Rattus norvegicus Serpina3c – Serine (or cysteine) proteinase inhibitor, clade A, member 3C

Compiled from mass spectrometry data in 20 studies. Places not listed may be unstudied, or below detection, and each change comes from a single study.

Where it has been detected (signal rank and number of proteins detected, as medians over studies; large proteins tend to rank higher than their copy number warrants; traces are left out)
  blood plasma — rank 18 of 670 (2 studies, 17 to 18)
  right atrium — rank 120 of 5700 (1 study)
  left atrium — rank 120 of 5600 (1 study)
  cerebrospinal fluid — rank 86 of 990 (1 study)
  urine — rank 120 of 1900 (1 study)
  right ventricle — rank 230 of 5300 (1 study)
  left ventricle — rank 230 of 5400 (1 study)
  cochlea — rank 270 of 2000 (1 study)
  intestinal fluid — rank 140 of 480 (1 study)
  heart — rank 540 of 4300 (6 studies, 170 to 3900)
  skin — rank 350 of 780 (1 study)
  trigeminal ganglion — rank 1100 of 4800 (1 study)
  visual cortex — rank 940 of 1900 (1 study)
  glomerulus — rank 3000 of 6200 (1 study)

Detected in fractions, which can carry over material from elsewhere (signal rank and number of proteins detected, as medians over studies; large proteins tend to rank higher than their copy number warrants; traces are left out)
  primary hepatocytes, culture medium — rank 58 of 720 (1 study)
  blood plasma, depleted of abundant proteins — rank 520 of 2900 (2 studies, 16 to 1000)